Title: Ing3 Inhibitor of growth protein 3, Mus musculus [Q8VEK6]

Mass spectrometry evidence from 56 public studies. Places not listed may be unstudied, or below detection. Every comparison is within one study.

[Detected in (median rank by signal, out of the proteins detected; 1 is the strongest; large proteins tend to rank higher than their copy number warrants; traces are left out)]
spinal cord macrophages: rank 1800 of 8400 (1 study)
mast cells: rank 1700 of 6600 (1 study)
posterior presomitic mesoderm: rank 2300 of 7800 (1 study)
somites: rank 2600 of 7800 (1 study)
anterior presomitic mesoderm: rank 2700 of 7800 (1 study)
ML-1 cells: rank 3000 of 7100 (1 study)
microglia: rank 3300 of 7200 (4 studies, 1600 to 4500)
astrocytes: rank 3300 of 6200 (1 study)
spleen: rank 3800 of 8100 (3 studies, 2200 to 5200)
activated CD4+ T cells: rank 3000 of 4600 (2 studies, 2800 to 3100)
B16-F10 cells: rank 3700 of 7400 (1 study)
IMG microglial cells: rank 4000 of 8300 (1 study)
immortalized bone marrow-derived macrophages: rank 3200 of 5100 (1 study)
blood progenitor cells: rank 4200 of 8300 (1 study)
spermatocytes: rank 4000 of 7000 (1 study)
embryonic stem cells: rank 4000 of 7000 (8 studies, middle half 3500 to 5000)
MH22a cells: rank 3900 of 6300 (1 study)
lymph node T cells: rank 4100 of 7000 (1 study)
embryonic fibroblasts: rank 4000 of 6500 (2 studies, 2500 to 5600)
activated B cells: rank 4600 of 7800 (2 studies)
liver: rank 4300 of 6500 (2 studies, 3100 to 5500)
CD8+ T cells: rank 4400 of 6700 (3 studies, 3500 to 4600)
Th2 cells: rank 4600 of 7200 (1 study)
pluripotent stem cells: rank 4500 of 7000 (1 study)
neural progenitor cells: rank 4300 of 6300 (1 study)
muscle stem cells: rank 4600 of 6900 (1 study)
CD4+ T cells: rank 4700 of 7100 (1 study)
MutuDC cells: rank 4500 of 6400 (1 study)
B cells: rank 4800 of 7200 (2 studies, 4800 to 4900)
ovary: rank 5200 of 7900 (1 study)
hepatoma cells: rank 5400 of 8600 (1 study)
spermatogonia: rank 5100 of 7300 (1 study)
retina: rank 5400 of 7700 (1 study)
cortical neurons: rank 5900 of 8600 (1 study)

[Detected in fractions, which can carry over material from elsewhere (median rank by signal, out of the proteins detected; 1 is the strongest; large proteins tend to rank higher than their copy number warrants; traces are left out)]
embryonic stem cells, chromatin: rank 680 of 5400 (2 studies, 520 to 840)
pluripotent stem cells, chromatin: rank 1600 of 5600 (1 study)
embryonic stem cells, nucleus: rank 1900 of 6700 (1 study)

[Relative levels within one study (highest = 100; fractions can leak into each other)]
microglia 100, BV-2 cells 5
fractions of neural stem cells: nucleus 100, whole 25, cytosol 10

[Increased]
rapamycin vs no rapamycin, both with anti-IgM + anti-CD40 + IL-4 [primary B cells from mouse lymph nodes, activated in culture]: 2x (n=3)
mTOR inhibitor (5 days) vs normal E4.5 [single pre-implantation mouse embryos]: 2.9x (n=4)
wild-type C. rodentium-attached cells (6 dpi) vs uninfected [EpCAM+ colonic epithelial cells sorted from distal colon of C57BL/6 mice]: 1.5x (n=3)
CRM12 C. rodentium-attached cells (6 dpi) vs uninfected [EpCAM+ colonic epithelial cells sorted from distal colon of C57BL/6 mice]: 1.5x (n=3)
48 h vs 0 h [mouse embryonic stem cell-derived gastruloids]: 1.5x (n=3)
120 h vs 0 h [mouse embryonic stem cell-derived gastruloids]: 1.6x (n=3)

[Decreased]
activated vs naive [primary B cells from mouse lymph nodes]: 1.9x (n=3)
TLR9 ligand added vs none, in wild-type B cells stimulated with anti-IgM and anti-CD40 [splenic CD23+ B cells from mice, purified and stimulated in vitro]: 1.5x (n=4)
TLR9 ligand added vs none, in Rock1 knockout B cells stimulated with anti-IgM and anti-CD40 [splenic CD23+ B cells from mice, purified and stimulated in vitro]: 1.4x (n=4)
Compound 27 Elovl1 inhibitor (5 days) vs vehicle [cytoplasmic fraction of bone marrow cells from INR leukemic mice co-cultured with bone marrow endothelial cells]: 1.6x (n=3)
FOXK1 overexpression vs empty vector, non-stimulated [primary CD4+ T cells from mice transduced with a Foxk1 vector vs primary CD4+ T cells from mice transduced with an empty vector]: 1.5x (n=4)
CD3/CD28 activation for 24 h vs non-stimulated, empty vector [primary CD4+ T cells from mice transduced with an empty vector]: 1.7x (n=4)
CD3/CD28 activation for 48 h vs non-stimulated, empty vector [primary CD4+ T cells from mice transduced with an empty vector]: 2x (n=4)
CD3/CD28 stimulation for 48 h vs not stimulated, Foxk1 knockout [CD8+ T cells from wild-type mice]: 1.7x (n=4)
zygotene vs leptotene spermatocytes [sorted male germ cells from mouse testis]: 1.8x (n=3)

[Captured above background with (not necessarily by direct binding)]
TAF3 reader-BASU pull-down vs nuclear BASU alone [streptavidin pull-downs of nuclear lysates from mouse embryonic stem cells expressing BASU-tagged constructs]: quantified only in TAF3 reader (n=4)
flow-sorted mitotic chromosomes vs mitotic lysate pellet [mitotic lysate pellet of metaphase-arrested mouse E14Tg2a embryonic stem cells]: quantified only in Sorted chromosomes (n=3)

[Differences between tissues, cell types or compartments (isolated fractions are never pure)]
nucleus vs whole cell input [mouse neural stem cells]: 4x higher (n=4)
nucleus vs cytosol [mouse neural stem cells]: 9.8x higher (n=4)